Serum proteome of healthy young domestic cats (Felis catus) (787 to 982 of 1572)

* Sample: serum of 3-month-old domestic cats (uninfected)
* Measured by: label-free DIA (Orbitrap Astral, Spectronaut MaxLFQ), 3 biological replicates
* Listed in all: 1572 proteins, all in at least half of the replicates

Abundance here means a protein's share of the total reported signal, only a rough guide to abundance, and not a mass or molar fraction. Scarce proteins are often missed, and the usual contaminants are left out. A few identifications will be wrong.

{"gene": "GCLM", "protein id": "A0A337SC71", "protein": "GCS light chain", "share (ppm)": 27}
{"gene": "CD48", "protein id": "A0A337SSQ8", "protein": "CD48 molecule", "share (ppm)": 27}
{"gene": "CDH6", "protein id": "A0A337S9H7", "protein": "Cadherin-6", "share (ppm)": 27}
{"gene": "SERPINB1", "protein id": "M3WA16", "protein": "Serpin family B member 1", "share (ppm)": 27}
{"gene": "DDX39B", "protein id": "A0A2I2U6G2", "protein": "Spliceosome RNA helicase DDX39B", "share (ppm)": 27}
{"gene": "UFM1", "protein id": "A0A2I2USD4", "protein": "Ubiquitin-fold modifier 1", "share (ppm)": 26}
{"gene": "SELP", "protein id": "A0A337S3S4", "protein": "p-selectin", "share (ppm)": 26}
{"gene": "COPB1", "protein id": "M3WF04", "protein": "Coatomer subunit beta", "share (ppm)": 26}
{"gene": "HNRNPR", "protein id": "A0A2I2UFR7", "protein": "Heteroous nuclear ribonucleoprotein R", "share (ppm)": 26}
{"gene": "NID2", "protein id": "A0A337SMW2", "protein": "Nidogen 2", "share (ppm)": 26}
{"gene": "FABP5", "protein id": "A0A5F5Y6H6", "protein": "Fatty acid-binding protein 5", "share (ppm)": 26}
{"gene": "TUBA5", "protein id": "M3WDV2", "protein": "Tubulin alpha chain", "share (ppm)": 26}
{"gene": "YWHAE", "protein id": "A0A337SCS9", "protein": "14-3-3 protein epsilon", "share (ppm)": 26}
{"gene": "A0A2I2U5G8", "protein id": "A0A2I2U5G8", "protein": "Fibronectin type-III domain-containing protein", "share (ppm)": 26}
{"gene": "ACTR2", "protein id": "M3W369", "protein": "Actin-related protein 2", "share (ppm)": 26}
{"gene": "VPS4A", "protein id": "A0A2I2UNJ3", "protein": "vesicle-fusing ATPase", "share (ppm)": 26}
{"gene": "RPSA", "protein id": "M3VZ17", "protein": "Small ribosomal subunit protein uS2", "share (ppm)": 26}
{"gene": "LOC101086605", "protein id": "A0A2I2UUI4", "protein": "Cathepsin L", "share (ppm)": 26}
{"gene": "PDIA6", "protein id": "A0A337S904", "protein": "Protein disulfide-isomerase A6", "share (ppm)": 26}
{"gene": "BPNT2", "protein id": "A0A337S704", "protein": "Golgi-resident adenosine 3',5'-bisphosphate 3'-phosphatase", "share (ppm)": 26}
{"gene": "CPTP", "protein id": "A0A337S5N4", "protein": "Ceramide-1-phosphate transfer protein", "share (ppm)": 26}
{"gene": "HEG1", "protein id": "M3WLX7", "protein": "Heart development protein with EGF like domains 1", "share (ppm)": 26}
{"gene": "PHB1", "protein id": "A8WA76", "protein": "Prohibitin", "share (ppm)": 26}
{"gene": "CSK", "protein id": "M3VUK8", "protein": "Tyrosine-protein kinase", "share (ppm)": 26}
{"gene": "LASP1", "protein id": "M3X768", "protein": "LIM and SH3 domain protein 1", "share (ppm)": 25}
{"gene": "COL2A1", "protein id": "A0A337SHN5", "protein": "Collagen type II alpha 1 chain", "share (ppm)": 25}
{"gene": "SDCBP", "protein id": "A0A5F5XYV1", "protein": "Syndecan binding protein", "share (ppm)": 25}
{"gene": "NAPRT", "protein id": "M3VVW4", "protein": "Nicotinate phosphoribosyltransferase", "share (ppm)": 25}
{"gene": "STAT6", "protein id": "M3WKY3", "protein": "Signal transducer and activator of transcription", "share (ppm)": 25}
{"gene": "PSMA4", "protein id": "A0A337SKX0", "protein": "Proteasome subunit alpha type", "share (ppm)": 25}
{"gene": "HNRNPA1", "protein id": "A0A337S498", "protein": "Heterogeneous nuclear ribonucleoprotein A1", "share (ppm)": 25}
{"gene": "RPS8", "protein id": "M3XE20", "protein": "40S ribosomal protein S8", "share (ppm)": 25}
{"gene": "EFCAB7", "protein id": "A0A337SX14", "protein": "Phosphoglucomutase-1", "share (ppm)": 25}
{"gene": "MIF", "protein id": "A0A5F5XHI0", "protein": "Macrophage migration inhibitory factor", "share (ppm)": 25}
{"gene": "PSMA7", "protein id": "A0A337S4A1", "protein": "Proteasome subunit alpha type-7", "share (ppm)": 25}
{"gene": "RPL17", "protein id": "A0A384DV38", "protein": "Large ribosomal subunit protein uL22", "share (ppm)": 25}
{"gene": "IQGAP1", "protein id": "A0A2I2UQN3", "protein": "IQ motif containing GTPase activating protein 1", "share (ppm)": 24}
{"gene": "KRAS", "protein id": "A0A2I2UHH3", "protein": "small monomeric GTPase", "share (ppm)": 24}
{"gene": "LOC123385946", "protein id": "A0A337SVQ1", "protein": "Ubiquitin-conjugating enzyme E2 variant 1", "share (ppm)": 24}
{"gene": "RAB5C", "protein id": "M3VXZ7", "protein": "small monomeric GTPase", "share (ppm)": 24}
{"gene": "PLA2G4A", "protein id": "A0A2I2U469", "protein": "Phospholipase A2", "share (ppm)": 24}
{"gene": "HSPA13", "protein id": "M3X6Z7", "protein": "Heat shock 70 kDa protein 13", "share (ppm)": 24}
{"gene": "HSPE1", "protein id": "A0A337SEI8", "protein": "10 kDa heat shock protein, mitochondrial", "share (ppm)": 24}
{"gene": "EIF5B", "protein id": "A0A5F5XCV2", "protein": "Eukaryotic translation initiation factor 5B", "share (ppm)": 24}
{"gene": "PHGDH", "protein id": "M3WF60", "protein": "D-3-phosphoglycerate dehydrogenase", "share (ppm)": 24}
{"gene": "GMFG", "protein id": "A0A2I2UH76", "protein": "Glia maturation factor", "share (ppm)": 24}
{"gene": "A0A291NH40", "protein id": "A0A291NH40", "protein": "Ig kappa chain", "share (ppm)": 24}
{"gene": "NT5C3B", "protein id": "M3XB03", "protein": "5'-nucleotidase", "share (ppm)": 24}
{"gene": "CYB5R3", "protein id": "A0A1W7GKK0", "protein": "NADH-cytochrome b5 reductase", "share (ppm)": 24}
{"gene": "CAB39", "protein id": "A0A2I2U448", "protein": "Calcium binding protein 39", "share (ppm)": 24}
{"gene": "HUWE1", "protein id": "M3W6R3", "protein": "HECT-type E3 ubiquitin transferase", "share (ppm)": 24}
{"gene": "DERA", "protein id": "A0A2I2UHA8", "protein": "deoxyribose-phosphate aldolase", "share (ppm)": 23}
{"gene": "DNAJC3", "protein id": "M3WSH1", "protein": "DnaJ homolog subfamily C member 3", "share (ppm)": 23}
{"gene": "RPS13", "protein id": "A0A2I2U4A9", "protein": "Small ribosomal subunit protein uS15", "share (ppm)": 23}
{"gene": "PRNP", "protein id": "B2LVH2", "protein": "Major prion protein", "share (ppm)": 23}
{"gene": "HP1BP3", "protein id": "M3VVF3", "protein": "Heterochromatin protein 1-binding protein 3", "share (ppm)": 23}
{"gene": "EXT1", "protein id": "A0A337S1P4", "protein": "Exostosin glycosyltransferase 1", "share (ppm)": 23}
{"gene": "RHOG", "protein id": "M3W0W3", "protein": "Ras homolog family member G", "share (ppm)": 23}
{"gene": "LTA4H", "protein id": "A0A5F5XBY8", "protein": "Leukotriene A(4) hydrolase", "share (ppm)": 23}
{"gene": "FOCAD", "protein id": "M3W2H7", "protein": "Focadhesin", "share (ppm)": 23}
{"gene": "PRDX5", "protein id": "M3X1J5", "protein": "Peroxiredoxin-5", "share (ppm)": 23}
{"gene": "CCT6A", "protein id": "M3WY56", "protein": "T-complex protein 1 subunit zeta", "share (ppm)": 23}
{"gene": "KRT89", "protein id": "M3WZD7", "protein": "IF rod domain-containing protein", "share (ppm)": 23}
{"gene": "PCDH1", "protein id": "M3WBC6", "protein": "Protocadherin 1", "share (ppm)": 23}
{"gene": "CCT7", "protein id": "M3WJC5", "protein": "T-complex protein 1 subunit eta", "share (ppm)": 23}
{"gene": "CHGA", "protein id": "M3W7S3", "protein": "Chromogranin-A", "share (ppm)": 23}
{"gene": "EZR", "protein id": "A0A2I2U6X9", "protein": "Ezrin", "share (ppm)": 23}
{"gene": "NOTCH3", "protein id": "M3VVM5", "protein": "Notch receptor 3", "share (ppm)": 23}
{"gene": "FAT4", "protein id": "A0A2I2UCL3", "protein": "FAT atypical cadherin 4", "share (ppm)": 23}
{"gene": "CYRIB", "protein id": "A0A337S5W3", "protein": "CYFIP related Rac1 interactor B", "share (ppm)": 23}
{"gene": "SPN", "protein id": "A0A5F5XZK9", "protein": "Sialophorin", "share (ppm)": 23}
{"gene": "EIF4A3", "protein id": "M3W982", "protein": "Eukaryotic initiation factor 4A-III", "share (ppm)": 23}
{"gene": "PDCD6", "protein id": "A0A2I2UD44", "protein": "Programmed cell death 6", "share (ppm)": 23}
{"gene": "FAM114A2", "protein id": "M3WQL8", "protein": "Family with sequence similarity 114 member A2", "share (ppm)": 23}
{"gene": "COL11A2", "protein id": "A0A2I2U207", "protein": "Collagen type XI alpha 2 chain", "share (ppm)": 23}
{"gene": "SEMA4B", "protein id": "M3XD95", "protein": "Semaphorin 4B", "share (ppm)": 23}
{"gene": "SIDT2", "protein id": "A0A2I2UZE2", "protein": "Transgelin", "share (ppm)": 23}
{"gene": "PSMD11", "protein id": "M3XA07", "protein": "26S proteasome non-ATPase regulatory subunit 11", "share (ppm)": 23}
{"gene": "CDH17", "protein id": "M3WMR7", "protein": "Cadherin 17", "share (ppm)": 23}
{"gene": "PEPD", "protein id": "A0A2I2U2M1", "protein": "Peptidase D", "share (ppm)": 22}
{"gene": "SUB1", "protein id": "A0A2I2UN36", "protein": "Activated RNA polymerase II transcriptional coactivator p15", "share (ppm)": 22}
{"gene": "ACTN4", "protein id": "A0A2I2U3E4", "protein": "Alpha-actinin-4", "share (ppm)": 22}
{"gene": "PEBP4", "protein id": "A0A337RYP8", "protein": "Phosphatidylethanolamine binding protein 4", "share (ppm)": 22}
{"gene": "P3H4", "protein id": "M3VXY6", "protein": "Prolyl 3-hydroxylase family member 4 (inactive)", "share (ppm)": 22}
{"gene": "IL6ST", "protein id": "A0A5F5XF39", "protein": "Interleukin 6 cytokine family signal transducer", "share (ppm)": 22}
{"gene": "MGAT1", "protein id": "A0A5F5Y668", "protein": "Alpha-1,3-mannosyl-glycoprotein 2-beta-N-acetylglucosaminyltransferase", "share (ppm)": 22}
{"gene": "GAS6", "protein id": "A0A5F5XGA1", "protein": "Growth arrest specific 6", "share (ppm)": 22}
{"gene": "PSMC1", "protein id": "A0A2D0URA5", "protein": "Proteasome 26S subunit ATPase 1", "share (ppm)": 22}
{"gene": "USO1", "protein id": "A0A337S5Y6", "protein": "General vesicular transport factor p115", "share (ppm)": 22}
{"gene": "FASN", "protein id": "M3WFK0", "protein": "Fatty acid synthase", "share (ppm)": 22}
{"gene": "RPL18", "protein id": "A0A2I2V180", "protein": "Large ribosomal subunit protein uL15/eL18 domain-containing protein", "share (ppm)": 22}
{"gene": "GNG5", "protein id": "A0A2I2V4I8", "protein": "Guanine nucleotide-binding protein subunit gamma", "share (ppm)": 22}
{"gene": "STAT3", "protein id": "M3VY01", "protein": "Signal transducer and activator of transcription", "share (ppm)": 22}
{"gene": "EFHD2", "protein id": "A0A337ST01", "protein": "EF-hand domain family member D2", "share (ppm)": 22}
{"gene": "PSMC5", "protein id": "M3W0G3", "protein": "26S proteasome regulatory subunit 8", "share (ppm)": 22}
{"gene": "PSMD14", "protein id": "A0A2D0UUP6", "protein": "Proteasome 26S subunit non-ATPase 14", "share (ppm)": 22}
{"gene": "AGRN", "protein id": "A0A5F5XI81", "protein": "Agrin", "share (ppm)": 22}
{"gene": "IGDCC4", "protein id": "M3WF57", "protein": "Immunoglobulin superfamily DCC subclass member 4", "share (ppm)": 22}
{"gene": "SORT1", "protein id": "M3WM95", "protein": "Sortilin 1", "share (ppm)": 21}
{"gene": "ANP32E", "protein id": "M3WU57", "protein": "Acidic leucine-rich nuclear phosphoprotein 32 family member", "share (ppm)": 21}
{"gene": "SPARCL1", "protein id": "A0A5F5XR50", "protein": "SPARC like 1", "share (ppm)": 21}
{"gene": "FLA-E", "protein id": "A0A516V1F3", "protein": "MHC class I antigen", "share (ppm)": 21}
{"gene": "TBC1D24", "protein id": "A0A2I2ULD4", "protein": "TBC1 domain family member 24", "share (ppm)": 21}
{"gene": "RPL9", "protein id": "M3WGN1", "protein": "Large ribosomal subunit protein uL6", "share (ppm)": 21}
{"gene": "NRP2", "protein id": "A0A337SMY8", "protein": "Neuropilin 2", "share (ppm)": 21}
{"gene": "TBXAS1", "protein id": "A0A5F5XUV8", "protein": "Thromboxane-A synthase", "share (ppm)": 21}
{"gene": "MTAP", "protein id": "A0A2I2UPB1", "protein": "S-methyl-5'-thioadenosine phosphorylase", "share (ppm)": 21}
{"gene": "A0A5F5Y2W4", "protein id": "A0A5F5Y2W4", "protein": "Ig-like domain-containing protein", "share (ppm)": 21}
{"gene": "ST13", "protein id": "A0A2I2V252", "protein": "ST13 Hsp70 interacting protein", "share (ppm)": 21}
{"gene": "DYM", "protein id": "A0A2I2UXD5", "protein": "Dymeclin", "share (ppm)": 21}
{"gene": "PSMD7", "protein id": "M3WTN9", "protein": "Proteasome 26S subunit, non-ATPase 7", "share (ppm)": 21}
{"gene": "GANAB", "protein id": "M3WAD1", "protein": "Glucosidase II alpha subunit", "share (ppm)": 21}
{"gene": "SEC24D", "protein id": "A0A5F5XVU2", "protein": "SEC24 homolog D, COPII coat complex component", "share (ppm)": 21}
{"gene": "IST1", "protein id": "A0A2I2UAK7", "protein": "IST1 homolog", "share (ppm)": 21}
{"gene": "EIF4A1", "protein id": "A0A5F5XEQ5", "protein": "Eukaryotic initiation factor 4A-I", "share (ppm)": 21}
{"gene": "EML2", "protein id": "A0A2I2V4S9", "protein": "EMAP like 2", "share (ppm)": 21}
{"gene": "YWHAG", "protein id": "M3VWG1", "protein": "14-3-3 protein gamma", "share (ppm)": 21}
{"gene": "API5", "protein id": "M3WVZ5", "protein": "Apoptosis inhibitor 5", "share (ppm)": 21}
{"gene": "ARMH3", "protein id": "A0A5F5XR68", "protein": "Armadillo like helical domain containing 3", "share (ppm)": 21}
{"gene": "GUCA2A", "protein id": "M3W5G2", "protein": "Guanylin", "share (ppm)": 21}
{"gene": "RAB35", "protein id": "A0A337ST24", "protein": "RAB35, member RAS onco family", "share (ppm)": 21}
{"gene": "PEBP1", "protein id": "A0A2I2ULZ1", "protein": "Phosphatidylethanolamine-binding protein 1", "share (ppm)": 21}
{"gene": "ALDOC", "protein id": "A0A2I2V3I1", "protein": "Fructose-bisphosphate aldolase", "share (ppm)": 20}
{"gene": "BPIFA2", "protein id": "A0A337S0F0", "protein": "BPI fold containing family A member 2", "share (ppm)": 20}
{"gene": "PSMA3", "protein id": "A0A337SD26", "protein": "Proteasome subunit alpha type", "share (ppm)": 20}
{"gene": "UBE2O", "protein id": "A0A5F5Y727", "protein": "Ubiquitin conjugating enzyme E2 O", "share (ppm)": 20}
{"gene": "CHI3L1", "protein id": "A0A2I2UDB3", "protein": "Chitinase-3-like protein 1", "share (ppm)": 20}
{"gene": "A0A291NH08", "protein id": "A0A291NH08", "protein": "Ig kappa chain", "share (ppm)": 20}
{"gene": "PLS3", "protein id": "A0A2I2UIE1", "protein": "Plastin-3", "share (ppm)": 20}
{"gene": "ABRACL", "protein id": "A0A337S133", "protein": "Costars family protein ABRACL", "share (ppm)": 20}
{"gene": "EHD1", "protein id": "M3X1U0", "protein": "EH domain containing 1", "share (ppm)": 20}
{"gene": "LGALSL", "protein id": "A0A337SCV3", "protein": "Galectin", "share (ppm)": 20}
{"gene": "ASPN", "protein id": "M3WWN6", "protein": "Asporin", "share (ppm)": 20}
{"gene": "PSMD13", "protein id": "M3VYX6", "protein": "26S proteasome non-ATPase regulatory subunit 13", "share (ppm)": 20}
{"gene": "NEO1", "protein id": "A0A2I2UTR9", "protein": "Neogenin 1", "share (ppm)": 20}
{"gene": "NAMPT", "protein id": "A0A337SB42", "protein": "Nicotinamide phosphoribosyltransferase", "share (ppm)": 20}
{"gene": "PPP6R1", "protein id": "A0A2I2V3V7", "protein": "Protein phosphatase 6 regulatory subunit 1", "share (ppm)": 20}
{"gene": "RAB27B", "protein id": "A0A2I2UAX8", "protein": "small monomeric GTPase", "share (ppm)": 20}
{"gene": "NUP93", "protein id": "A0A337SK83", "protein": "Nuclear pore complex protein Nup93", "share (ppm)": 20}
{"gene": "MADCAM1", "protein id": "A0A337SQ63", "protein": "Mucosal vascular addressin cell adhesion molecule 1", "share (ppm)": 20}
{"gene": "RPS15", "protein id": "A0A2I2UE94", "protein": "Small ribosomal subunit protein uS19", "share (ppm)": 20}
{"gene": "CAP1", "protein id": "M3WH00", "protein": "Adenylyl cyclase-associated protein", "share (ppm)": 20}
{"gene": "METRNL", "protein id": "M3XFR1", "protein": "Meteorin-like protein", "share (ppm)": 20}
{"gene": "TOR3A", "protein id": "M3W3U5", "protein": "Torsin family 3 member A", "share (ppm)": 20}
{"gene": "DSTN", "protein id": "A0A2I2UFE0", "protein": "Destrin", "share (ppm)": 20}
{"gene": "CDH2", "protein id": "A0A2I2U9W3", "protein": "Cadherin-2", "share (ppm)": 20}
{"gene": "NANS", "protein id": "A0A337SJK9", "protein": "N-acetylneuraminate synthase", "share (ppm)": 20}
{"gene": "PDAP1", "protein id": "M3WLV9", "protein": "PDGFA associated protein 1", "share (ppm)": 20}
{"gene": "NME1", "protein id": "A0A337SIM6", "protein": "Nucleoside diphosphate kinase", "share (ppm)": 20}
{"gene": "MAGED2", "protein id": "A0A2I2UNN1", "protein": "MAGE family member D2", "share (ppm)": 19}
{"gene": "USP5", "protein id": "M3W1X0", "protein": "Ubiquitin carboxyl-terminal hydrolase", "share (ppm)": 19}
{"gene": "A0A5F5XBY6", "protein id": "A0A5F5XBY6", "protein": "Apolipoprotein B receptor", "share (ppm)": 19}
{"gene": "AP1B1", "protein id": "A0A2I2U7C2", "protein": "Adaptor related protein complex 1 subunit beta 1", "share (ppm)": 19}
{"gene": "SPON2", "protein id": "A0A2I2UM84", "protein": "Spondin 2", "share (ppm)": 19}
{"gene": "CHST15", "protein id": "A0A337S6Z3", "protein": "Sulfotransferase", "share (ppm)": 19}
{"gene": "CLIC4", "protein id": "A0A337SD38", "protein": "Chloride intracellular channel protein", "share (ppm)": 19}
{"gene": "ESD", "protein id": "M3XAF3", "protein": "S-formylglutathione hydrolase", "share (ppm)": 19}
{"gene": "CKAP5", "protein id": "A0A337S3M0", "protein": "Cytoskeleton associated protein 5", "share (ppm)": 19}
{"gene": "RPS3A", "protein id": "A0A0A0MQ24", "protein": "Small ribosomal subunit protein eS1", "share (ppm)": 19}
{"gene": "NT5C3A", "protein id": "A0A2I2UZM8", "protein": "5'-nucleotidase", "share (ppm)": 19}
{"gene": "ABI3BP", "protein id": "A0A337SDS2", "protein": "ABI family member 3 binding protein", "share (ppm)": 19}
{"gene": "APLP1", "protein id": "A0A5F5XQY3", "protein": "Amyloid beta like protein 1", "share (ppm)": 19}
{"gene": "ISOC1", "protein id": "M3X1J3", "protein": "Isochorismatase domain-containing protein 1", "share (ppm)": 19}
{"gene": "GRK6", "protein id": "A0A337SEA7", "protein": "G protein-coupled receptor kinase", "share (ppm)": 19}
{"gene": "MAPRE1", "protein id": "M3W8C8", "protein": "Microtubule-associated protein RP/EB family member 1", "share (ppm)": 19}
{"gene": "DCXR", "protein id": "M3WFI7", "protein": "L-xylulose reductase", "share (ppm)": 19}
{"gene": "HMGCS1", "protein id": "M3WG47", "protein": "Hydroxymethylglutaryl-CoA synthase", "share (ppm)": 19}
{"gene": "UBQLN1", "protein id": "A0A5F5XT54", "protein": "Ubiquilin 1", "share (ppm)": 19}
{"gene": "UBAP2L", "protein id": "A0A2I2U5J2", "protein": "Ubiquitin associated protein 2 like", "share (ppm)": 19}
{"gene": "TXNL1", "protein id": "A0A2I2UAG5", "protein": "Thioredoxin like 1", "share (ppm)": 19}
{"gene": "SCPEP1", "protein id": "M3WQ85", "protein": "Carboxypeptidase", "share (ppm)": 19}
{"gene": "VASP", "protein id": "M3W7Q1", "protein": "Vasodilator stimulated phosphoprotein", "share (ppm)": 19}
{"gene": "YWHAB", "protein id": "M3WFK3", "protein": "14-3-3 protein beta/alpha", "share (ppm)": 19}
{"gene": "RAC1", "protein id": "A0A5F5Y0D7", "protein": "Rac family small GTPase 1", "share (ppm)": 19}
{"gene": "MYL12A", "protein id": "A0A337S230", "protein": "Myosin light chain 12A", "share (ppm)": 19}
{"gene": "A0A2I2U4G1", "protein id": "A0A2I2U4G1", "protein": "Cadherin domain-containing protein", "share (ppm)": 19}
{"gene": "GAL3ST4", "protein id": "M3X9U2", "protein": "Galactose-3-O-sulfotransferase 4", "share (ppm)": 19}
{"gene": "PTPRF", "protein id": "A0A2I2UTT3", "protein": "Receptor-type tyrosine-protein phosphatase F", "share (ppm)": 19}
{"gene": "HMGA1", "protein id": "A0A337SVF6", "protein": "High mobility group protein HMG-I/HMG-Y", "share (ppm)": 19}
{"gene": "GHRL", "protein id": "Q6BEG6", "protein": "Appetite-regulating hormone", "share (ppm)": 19}
{"gene": "MXRA8", "protein id": "A0A337SH59", "protein": "Matrix remodeling-associated protein 8", "share (ppm)": 19}
{"gene": "SEPHS1", "protein id": "A0A2I2U139", "protein": "Selenide, water dikinase 1", "share (ppm)": 19}
{"gene": "RNF123", "protein id": "A0A2I2UHL4", "protein": "RING-type E3 ubiquitin transferase", "share (ppm)": 19}
{"gene": "TTC38", "protein id": "M3WPX9", "protein": "Tetratricopeptide repeat protein 38", "share (ppm)": 19}
{"gene": "NEXN", "protein id": "A0A2I2UTY5", "protein": "Nexilin F-actin binding protein", "share (ppm)": 18}
{"gene": "FIS1", "protein id": "A0A337RU63", "protein": "Mitochondrial fission 1 protein", "share (ppm)": 18}
{"gene": "CRISPLD2", "protein id": "M3WE08", "protein": "Cysteine rich secretory protein LCCL domain containing 2", "share (ppm)": 18}
{"gene": "UBE2M", "protein id": "M3W0W9", "protein": "E2 NEDD8-conjugating enzyme", "share (ppm)": 18}
{"gene": "ATP6AP1", "protein id": "M3WF16", "protein": "ATPase H+ transporting accessory protein 1", "share (ppm)": 18}
{"gene": "RNPEP", "protein id": "M3VUS6", "protein": "Arginyl aminopeptidase", "share (ppm)": 18}
{"gene": "BMP1", "protein id": "A0A337SH45", "protein": "Metalloendopeptidase", "share (ppm)": 18}
{"gene": "RPL7A", "protein id": "A0A2I2U4W2", "protein": "60S ribosomal protein L7a", "share (ppm)": 18}
{"gene": "RPS3", "protein id": "M3WG22", "protein": "Small ribosomal subunit protein uS3", "share (ppm)": 18}
{"gene": "DPEP2", "protein id": "M3WHR4", "protein": "Dipeptidase", "share (ppm)": 18}
{"gene": "EIF3L", "protein id": "A0A337S5H9", "protein": "Eukaryotic translation initiation factor 3 subunit L", "share (ppm)": 18}
{"gene": "ACP1", "protein id": "A0A337STI3", "protein": "Low molecular weight phosphotyrosine protein phosphatase", "share (ppm)": 18}